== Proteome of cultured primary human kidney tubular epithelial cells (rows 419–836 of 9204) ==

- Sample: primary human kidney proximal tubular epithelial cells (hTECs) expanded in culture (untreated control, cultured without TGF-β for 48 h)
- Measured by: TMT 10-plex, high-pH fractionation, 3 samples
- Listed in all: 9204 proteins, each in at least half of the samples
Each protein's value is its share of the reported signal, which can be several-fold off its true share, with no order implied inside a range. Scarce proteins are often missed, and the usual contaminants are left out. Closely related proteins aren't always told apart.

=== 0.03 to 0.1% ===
ABCE1 (ATP-binding cassette sub-family E member 1); ACO2 (Aconitate hydratase, mitochondrial); ACSL1 (Long-chain-fatty-acid--CoA ligase 1); ACSL4 (Long-chain-fatty-acid--CoA ligase 4); AFG3L2 (Mitochondrial inner membrane m-AAA protease component AFG3L2); AK2 (Adenylate kinase 2, mitochondrial); AKAP9 (A-kinase anchor protein 9); ANP32A (Acidic leucine-rich nuclear phosphoprotein 32 family member A); ANXA7 (Annexin A7); AP2M1 (AP-2 complex subunit mu); AP3B1 (AP-3 complex subunit beta-1).
AP3D1 (AP-3 complex subunit delta-1); ARF3 (ADP-ribosylation factor 3); ARFGEF1 (Brefeldin A-inhibited guanine nucleotide-exchange protein 1); ARHGAP1 (Rho GTPase-activating protein 1); ARHGAP29 (Rho GTPase-activating protein 29); ARHGDIA (Rho GDP-dissociation inhibitor 1); ARPC5 (Actin-related protein 2/3 complex subunit 5); ASAH1 (Acid ceramidase); ASCC3 (Activating signal cointegrator 1 complex subunit 3); ASNS (Asparagine synthetase [glutamine-hydrolyzing]); ASPH (Aspartyl/asparaginyl beta-hydroxylase).
ATAD3A (ATPase family AAA domain-containing protein 3A); ATP2B1 (Plasma membrane calcium-transporting ATPase 1); ATP5F1C (ATP synthase F(1) complex subunit gamma, mitochondrial); ATP5PB (ATP synthase peripheral stalk subunit b, mitochondrial); ATP6V1B2 (V-type proton ATPase subunit B, brain isoform); ATXN2L (Ataxin-2-like protein); BASP1 (Brain acid soluble protein 1); BSG (Basigin); BZW1 (eIF5-mimic protein 2); C1QBP (Complement component 1 Q subcomponent-binding protein, mitochondrial); CAPG (Macrophage-capping protein).
CAPNS1 (Calpain small subunit 1); CARS1 (Cysteine--tRNA ligase, cytoplasmic); CBR1 (Carbonyl reductase [NADPH] 1); CCAR2 (Cell cycle and apoptosis regulator protein 2); CDC37 (Hsp90 co-chaperone Cdc37); CDC42BPB (Serine/threonine-protein kinase MRCK beta); CEP170 (Centrosomal protein of 170 kDa); CHD4 (Chromodomain-helicase-DNA-binding protein 4); CLIP1 (CAP-Gly domain-containing linker protein 1); CNOT1 (CCR4-NOT transcription complex subunit 1); COL12A1 (Collagen alpha-1(XII) chain).
COL3A1 (Collagen alpha-1(III) chain); COL5A1 (Collagen alpha-1(V) chain); COLGALT1 (Procollagen galactosyltransferase 1); CRYAB (Alpha-crystallin B chain); CTNND1 (Catenin delta-1); DCTN2 (Dynactin subunit 2); DDOST (Dolichyl-diphosphooligosaccharide--protein glycosyltransferase 48 kDa subunit); DDX46 (Probable ATP-dependent RNA helicase DDX46); DHX15 (ATP-dependent RNA helicase DHX15); DIAPH1 (Protein diaphanous homolog 1); DLD (Dihydrolipoyl dehydrogenase, mitochondrial).
DLST (Dihydrolipoyllysine-residue succinyltransferase component of 2-oxoglutarate dehydrogenase complex, mitochondrial); DNAJC13 (DnaJ homolog subfamily C member 13); DNM1L (Dynamin-1-like protein); DOCK7 (Dedicator of cytokinesis protein 7); DPP3 (Dipeptidyl peptidase 3); DPYSL2 (Dihydropyrimidinase-related protein 2); DPYSL3 (Dihydropyrimidinase-related protein 3); DSTN (Destrin); ECHS1 (Enoyl-CoA hydratase, mitochondrial); EEF1B2 (Elongation factor 1-beta); EFTUD2 (116 kDa U5 small nuclear ribonucleoprotein component).
EIF2S3 (Eukaryotic translation initiation factor 2 subunit 3); EIF3D (Eukaryotic translation initiation factor 3 subunit D); EIF3L (Eukaryotic translation initiation factor 3 subunit L); EIF4G2 (Eukaryotic translation initiation factor 4 gamma 2); EIF4G3 (Eukaryotic translation initiation factor 4 gamma 3); EML4 (Echinoderm microtubule-associated protein-like 4); EPS8L2 (Epidermal growth factor receptor kinase substrate 8-like protein 2); ERC1 (ELKS/Rab6-interacting/CAST family member 1); ETF1 (Eukaryotic peptide chain release factor subunit 1); ETFB (Electron transfer flavoprotein subunit beta); FARSB (Phenylalanine--tRNA ligase beta subunit).
FBN1 (Fibrillin-1); FH (Fumarate hydratase, mitochondrial); FKBP5 (Peptidyl-prolyl cis-trans isomerase FKBP5); FXR1 (RNA-binding protein FXR1); G3BP1 (Ras GTPase-activating protein-binding protein 1); GALNT2 (Polypeptide N-acetylgalactosaminyltransferase 2); GBA1 (Lysosomal acid glucosylceramidase); GBE1 (1,4-alpha-glucan-branching enzyme); GBP1 (Guanylate-binding protein 1); GLG1 (Golgi apparatus protein 1); GNAI2 (Guanine nucleotide-binding protein G(i) subunit alpha-2).
GNB1 (Guanine nucleotide-binding protein G(I)/G(S)/G(T) subunit beta-1); GOLGA3 (Golgin subfamily A member 3); GSPT1 (Eukaryotic peptide chain release factor GTP-binding subunit ERF3A); H1-5 (Histone H1.5); H2AC7 (Histone H2A type 1-D); H3C1 (Histone H3.1); HARS1 (Histidine--tRNA ligase, cytoplasmic); HEXB (Beta-hexosaminidase subunit beta); HKDC1 (Hexokinase HKDC1); HLA-A (HLA class I histocompatibility antigen, A alpha chain); HMGB1 (High mobility group protein B1).
HNRNPD (Heterogeneous nuclear ribonucleoprotein D0); HNRNPDL (Heterogeneous nuclear ribonucleoprotein D-like); HNRNPH1 (Heterogeneous nuclear ribonucleoprotein H); HNRNPR (Heterogeneous nuclear ribonucleoprotein R); HNRNPUL1 (Heterogeneous nuclear ribonucleoprotein U-like protein 1); HP1BP3 (Heterochromatin protein 1-binding protein 3); HSD17B4 (Peroxisomal multifunctional enzyme type 2); IARS2 (Isoleucine--tRNA ligase, mitochondrial); IDH2 (Isocitrate dehydrogenase [NADP], mitochondrial); IKBIP (Inhibitor of nuclear factor kappa-B kinase-interacting protein); ILF2 (Interleukin enhancer-binding factor 2).
IMPDH2 (Inosine-5'-monophosphate dehydrogenase 2); ITGA3 (Integrin alpha-3); JUP (Junction plakoglobin); KHSRP (Far upstream element-binding protein 2); KIAA0368 (Proteasome-associated protein ECM29 homolog); KLC1 (Kinesin light chain 1); LAMB1 (Laminin subunit beta-1); LAMC1 (Laminin subunit gamma-1); LAP3 (Cytosol aminopeptidase); LARP1 (La-related protein 1); LASP1 (LIM and SH3 domain protein 1).
LETM1 (Mitochondrial proton/calcium exchanger protein); LIMS1 (LIM and senescent cell antigen-like-containing domain protein 1); LMCD1 (LIM and cysteine-rich domains protein 1); LMNB1 (Lamin-B1); LONP1 (Lon protease homolog, mitochondrial); LRBA (Lipopolysaccharide-responsive and beige-like anchor protein); LRRC59 (Leucine-rich repeat-containing protein 59); LRRFIP1 (Leucine-rich repeat flightless-interacting protein 1); LUZP1 (Leucine zipper protein 1); MACROH2A1 (Core histone macro-H2A.1); MAPK1 (Mitogen-activated protein kinase 1).
MAPRE1 (Microtubule-associated protein RP/EB family member 1); MARCKS (Myristoylated alanine-rich C-kinase substrate); MARS1 (Methionine--tRNA ligase, cytoplasmic); MIA3 (Transport and Golgi organization protein 1 homolog); MPRIP (Myosin phosphatase Rho-interacting protein); MTDH (Protein LYRIC); NAPA (Alpha-soluble NSF attachment protein); NCKAP1 (Nck-associated protein 1); NEXN (Nexilin); NOLC1 (Nucleolar and coiled-body phosphoprotein 1); NOMO1 (BOS complex subunit NOMO1).
NSF (Vesicle-fusing ATPase); NT5E (5'-nucleotidase); NUP93 (Nuclear pore complex protein Nup93); OLA1 (Obg-like ATPase 1); OPA1 (Dynamin-like GTPase OPA1, mitochondrial); PABPC4 (Polyadenylate-binding protein 4); PADI2 (Protein-arginine deiminase type-2); PAICS (Phosphoribosylaminoimidazole carboxylase); PALM2AKAP2 (PALM2-AKAP2 fusion protein); PAPSS2 (Bifunctional 3'-phosphoadenosine 5'-phosphosulfate synthase 2); PARK7 (Parkinson disease protein 7).
PARP1 (Poly [ADP-ribose] polymerase 1); PARP4 (Protein mono-ADP-ribosyltransferase PARP4); PCBP1 (Poly(rC)-binding protein 1); PCYOX1 (Prenylcysteine oxidase 1); PDCD11 (Protein RRP5 homolog); PGM2 (Phosphopentomutase); PGM3 (Phosphoacetylglucosamine mutase); PHGDH (D-3-phosphoglycerate dehydrogenase); PITRM1 (Presequence protease, mitochondrial); PLIN3 (Perilipin-3); PLXNB2 (Plexin-B2).
PML (Protein PML); PNP (Purine nucleoside phosphorylase); PPFIBP1 (Liprin-beta-1); PPME1 (Protein phosphatase methylesterase 1); PPP1CA (Serine/threonine-protein phosphatase PP1-alpha catalytic subunit); PRMT1 (Protein arginine N-methyltransferase 1); PRPS1 (Ribose-phosphate pyrophosphokinase 1); PSAT1 (Phosphoserine aminotransferase); PSMA1 (Proteasome subunit alpha type-1); PSMA3 (Proteasome subunit alpha type-3); PSMA6 (Proteasome subunit alpha type-6).
PSMA7 (Proteasome subunit alpha type-7); PSMC2 (26S proteasome regulatory subunit 7); PSMC3 (26S proteasome regulatory subunit 6A); PSMC4 (26S proteasome regulatory subunit 6B); PSMC5 (26S proteasome regulatory subunit 8); PSMD11 (26S proteasome non-ATPase regulatory subunit 11); PTPN1 (Tyrosine-protein phosphatase non-receptor type 1); PTPN11 (Tyrosine-protein phosphatase non-receptor type 11); RAB10 (Ras-related protein Rab-10); RAB11A (Ras-related protein Rab-11A); RAB2A (Ras-related protein Rab-2A).
RAD50 (DNA repair protein RAD50); RAN (GTP-binding nuclear protein Ran); RANGAP1 (Ran GTPase-activating protein 1); RAP1B (Ras-related protein Rap-1b); RECQL (ATP-dependent DNA helicase Q1); RHOA (Transforming protein RhoA); RNPEP (Aminopeptidase B); ROCK1 (Rho-associated protein kinase 1); ROCK2 (Rho-associated protein kinase 2); RPL10 (60S ribosomal protein L10); RPL11 (Large ribosomal subunit protein uL5).
RPL13 (Large ribosomal subunit protein eL13); RPL15 (Large ribosomal subunit protein eL15); RPL18A (Large ribosomal subunit protein eL20); RPL21 (Large ribosomal subunit protein eL21); RPL23 (Large ribosomal subunit protein uL14); RPL24 (Large ribosomal subunit protein eL24); RPL26 (Large ribosomal subunit protein uL24); RPL27 (Large ribosomal subunit protein eL27); RPL30 (Large ribosomal subunit protein eL30); RPL34 (Large ribosomal subunit protein eL34); RPL35A (Large ribosomal subunit protein eL33).
RPL9 (Large ribosomal subunit protein uL6); RPN2 (Dolichyl-diphosphooligosaccharide--protein glycosyltransferase subunit 2); RPS11 (Small ribosomal subunit protein uS17); RPS13 (Small ribosomal subunit protein uS15); RPS15 (Small ribosomal subunit protein uS19); RPS16 (Small ribosomal subunit protein uS9); RPS17 (Small ribosomal subunit protein eS17); RPS18 (Small ribosomal subunit protein uS13); RPS7 (Small ribosomal subunit protein eS7); RPS9 (Small ribosomal subunit protein uS4); RPSA (Small ribosomal subunit protein uS2).
RUVBL1 (RuvB-like 1); RUVBL2 (RuvB-like 2); SAFB (Scaffold attachment factor B1); SDHA (Succinate dehydrogenase [ubiquinone] flavoprotein subunit, mitochondrial); SEC23A (Protein transport protein Sec23A); SEC23IP (SEC23-interacting protein); SEC24D (Protein transport protein Sec24D); SEPTIN11 (Septin-11); SEPTIN2 (Septin-2); SERPINE1 (Plasminogen activator inhibitor 1); SET (Protein SET).
SF3B1 (Splicing factor 3B subunit 1); SF3B2 (Splicing factor 3B subunit 2); SF3B3 (Splicing factor 3B subunit 3); SKIC3 (Superkiller complex protein 3); SLC25A24 (Mitochondrial adenyl nucleotide antiporter SLC25A24); SLK (STE20-like serine/threonine-protein kinase); SMC1A (Structural maintenance of chromosomes protein 1A); SPATS2L (SPATS2-like protein); SRP72 (Signal recognition particle subunit SRP72); SRSF1 (Serine/arginine-rich-splicing factor 1); ST13 (Hsc70-interacting protein).
STAT3 (Signal transducer and activator of transcription 3); STRAP (Serine-threonine kinase receptor-associated protein); STT3A (Dolichyl-diphosphooligosaccharide--protein glycosyltransferase subunit STT3A); SUPT16H (FACT complex subunit SPT16); SVIL (Supervillin); SYNE2 (Nesprin-2); TCOF1 (Treacle protein); TES (Testin); THRAP3 (Thyroid hormone receptor-associated protein 3); TJP1 (Tight junction protein 1 (Zona occludens 1), isoform CRA_a); TJP2 (Tight junction protein 2).
TNC (Tenascin); TOMM70 (Mitochondrial import receptor subunit TOM70); TOP2B (DNA topoisomerase 2-beta); TPP2 (Tripeptidyl-peptidase 2); TRIM25 (E3 ubiquitin/ISG15 ligase TRIM25); TRIO (Triple functional domain protein); TRIP11 (Thyroid receptor-interacting protein 11); TUBA1A (Tubulin alpha-1A chain); TUBB (Tubulin beta chain); TUBB2B (Tubulin beta-2B chain); TXN (Thioredoxin).
TXNRD1 (Thioredoxin reductase 1, cytoplasmic); UACA (Uveal autoantigen with coiled-coil domains and ankyrin repeats); UNC45A (Protein unc-45 homolog A); USP14 (Ubiquitin carboxyl-terminal hydrolase 14); USP5 (Ubiquitin carboxyl-terminal hydrolase 5); VAPA (Vesicle-associated membrane protein-associated protein A); VDAC3 (Non-selective voltage-gated ion channel VDAC3); VPS35 (Vacuolar protein sorting-associated protein 35); YWHAG (14-3-3 protein gamma); ZYX (Zyxin).

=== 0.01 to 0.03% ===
ABCF1 (ATP-binding cassette sub-family F member 1); ABCF2 (ATP-binding cassette sub-family F member 2); ACACA (Acetyl-CoA carboxylase 1); ACAD9 (Complex I assembly factor ACAD9, mitochondrial); ACAT1 (Acetyl-CoA acetyltransferase, mitochondrial); ACIN1 (Apoptotic chromatin condensation inducer in the nucleus); ACO1 (Cytoplasmic aconitate hydratase); AGL (Glycogen debranching enzyme); AIFM1 (Apoptosis-inducing factor 1, mitochondrial); AIMP1 (Aminoacyl tRNA synthase complex-interacting multifunctional protein 1); AK3 (GTP:AMP phosphotransferase AK3, mitochondrial); AKAP13 (A-kinase anchor protein 13).
ALDH1B1 (Aldehyde dehydrogenase X, mitochondrial); ALDH1L2 (Mitochondrial 10-formyltetrahydrofolate dehydrogenase); ALDH7A1 (Alpha-aminoadipic semialdehyde dehydrogenase); ALDH9A1 (4-trimethylaminobutyraldehyde dehydrogenase); ANXA11 (Annexin A11); APEX1 (DNA repair nuclease/redox regulator APEX1); APMAP (Adipocyte plasma membrane-associated protein); ARPC3 (Actin-related protein 2/3 complex subunit 3); ATL3 (Atlastin-3); ATP13A1 (Endoplasmic reticulum transmembrane helix translocase); ATP5PD (ATP synthase peripheral stalk subunit d, mitochondrial); ATP5PO (ATP synthase peripheral stalk subunit OSCP, mitochondrial).
ATP6V1C1 (V-type proton ATPase subunit C 1); CAPZA2 (F-actin-capping protein subunit alpha-2); CCN2 (CCN family member 2); CNP (2',3'-cyclic-nucleotide 3'-phosphodiesterase); COPS4 (COP9 signalosome complex subunit 4); CPNE3 (Copine-3); CRTAP (Cartilage-associated protein); CRYZ (Quinone oxidoreductase); CTNNB1 (Catenin beta-1); CTPS1 (CTP synthase 1); DLG1 (Disks large homolog 1); DNAJC3 (DnaJ homolog subfamily C member 3).
DYSF (Dysferlin); EHD4 (EH domain-containing protein 4); EIF3M (Eukaryotic translation initiation factor 3 subunit M); EIF4A3 (Eukaryotic initiation factor 4A-III); ERAP1 (Endoplasmic reticulum aminopeptidase 1); ERO1A (ERO1-like protein alpha); ERP29 (Endoplasmic reticulum resident protein 29); FAM114A1 (Protein NOXP20); FAM120A (Constitutive coactivator of PPAR-gamma-like protein 1); FARP1 (FERM, ARHGEF and pleckstrin domain-containing protein 1); FBL (rRNA 2'-O-methyltransferase fibrillarin); FTH1 (Ferritin heavy chain).
G3BP2 (Ras GTPase-activating protein-binding protein 2); GBF1 (Golgi-specific brefeldin A-resistance guanine nucleotide exchange factor 1); GCC2 (GRIP and coiled-coil domain-containing protein 2); GNS (N-acetylglucosamine-6-sulfatase); GSS (Glutathione synthetase); HECTD1 (E3 ubiquitin-protein ligase HECTD1); HSPE1-MOB4 (Protein HSPE1-MOB4); IDE (Insulin-degrading enzyme); INF2 (Inverted formin-2); ITGA1 (Integrin alpha-1); LAMC2 (Laminin subunit gamma-2); LGALS3 (Galectin-3).
LMAN2 (Vesicular integral-membrane protein VIP36); MAGED2 (Melanoma-associated antigen D2); MANF (Mesencephalic astrocyte-derived neurotrophic factor); MAT2A (S-adenosylmethionine synthase isoform type-2); NASP (Nuclear autoantigenic sperm protein); NDUFS1 (NADH-ubiquinone oxidoreductase 75 kDa subunit, mitochondrial); NPC2 (Epididymal secretory protein E1); NQO1 (NAD(P)H dehydrogenase [quinone] 1); OSBP (Oxysterol-binding protein 1); P3H1 (Prolyl 3-hydroxylase 1); PACSIN2 (Protein kinase C and casein kinase substrate in neurons protein 2); PAK2 (Serine/threonine-protein kinase PAK 2).
PCNA (Proliferating cell nuclear antigen); PDLIM1 (PDZ and LIM domain protein 1); PEBP1 (Phosphatidylethanolamine-binding protein 1); PEDS1-UBE2V1 (HCG2044781); PFKL (ATP-dependent 6-phosphofructokinase, liver type); PHB1 (Prohibitin 1); PITPNB (Phosphatidylinositol transfer protein beta isoform); PLOD3 (Multifunctional procollagen lysine hydroxylase and glycosyltransferase LH3); POR (NADPH--cytochrome P450 reductase); PPA2 (Inorganic pyrophosphatase 2, mitochondrial); PPP1R7 (Protein phosphatase 1 regulatory subunit 7); PRDX2 (Peroxiredoxin-2).
PRDX5 (Peroxiredoxin-5, mitochondrial); PREP (Prolyl endopeptidase); PRPF19 (Pre-mRNA-processing factor 19); PRPF6 (Pre-mRNA-processing factor 6); PSMD12 (26S proteasome non-ATPase regulatory subunit 12); PSMD6 (26S proteasome non-ATPase regulatory subunit 6); PSME2 (Proteasome activator complex subunit 2); PTGR1 (Prostaglandin reductase 1); PTPN23 (Tyrosine-protein phosphatase non-receptor type 23); RAB3GAP2 (Rab3 GTPase-activating protein non-catalytic subunit); RAB5C (Ras-related protein Rab-5C); RAC1 (Ras-related C3 botulinum toxin substrate 1).
RALY (RNA-binding protein Raly); RDX (Radixin); RO60 (RNA-binding protein RO60); RPL28 (Large ribosomal subunit protein eL28); RPL32 (60S ribosomal protein L32); RPL8 (Large ribosomal subunit protein uL2); RPS12 (Small ribosomal subunit protein eS12); RPS5 (40S ribosomal protein S5); RPS6KA1 (Ribosomal protein S6 kinase alpha-1); RSL1D1 (Ribosomal L1 domain-containing protein 1); RTRAF (RNA transcription, translation and transport factor protein); S100A10 (Protein S100-A10).
S100A13 (Protein S100-A13); SACS (Sacsin); SAE1 (SUMO-activating enzyme subunit 1); SBDS (Ribosome maturation protein SBDS); SEC13 (Protein SEC13 homolog); SEC24C (Protein transport protein Sec24C); SFN (14-3-3 protein sigma); SH3GL1 (Endophilin-A2); SMC3 (Structural maintenance of chromosomes protein 3); SMS (Spermine synthase); SNRPD2 (Small nuclear ribonucleoprotein Sm D2); SOD1 (Superoxide dismutase [Cu-Zn]).
SPAG9 (C-Jun-amino-terminal kinase-interacting protein 4); SPARC (SPARC); SPTBN2 (Spectrin beta chain, non-erythrocytic 2); SRP68 (Signal recognition particle subunit SRP68); SRRM2 (Serine/arginine repetitive matrix protein 2); SRRT (Serrate RNA effector molecule homolog); STT3B (Dolichyl-diphosphooligosaccharide--protein glycosyltransferase subunit STT3B); SUCLG2 (Succinate--CoA ligase [GDP-forming] subunit beta, mitochondrial); TBC1D2 (TBC1 domain family member 2A); TFRC (Transferrin receptor protein 1); TMED10 (Transmembrane emp24 domain-containing protein 10); TMOD3 (Tropomodulin-3).
TNPO1 (Transportin-1); TOR1AIP1 (Torsin-1A-interacting protein 1); TP53BP1 (TP53-binding protein 1); UBAP2L (Ubiquitin-associated protein 2-like); UFL1 (E3 UFM1-protein ligase 1); UPF1 (Regulator of nonsense transcripts 1); UQCRC1 (Cytochrome b-c1 complex subunit 1, mitochondrial); UQCRC2 (Cytochrome b-c1 complex subunit 2, mitochondrial); USP7 (Ubiquitin carboxyl-terminal hydrolase 7); VASP (Vasodilator-stimulated phosphoprotein); VCAN (Versican core protein); XPNPEP1 (Xaa-Pro aminopeptidase 1).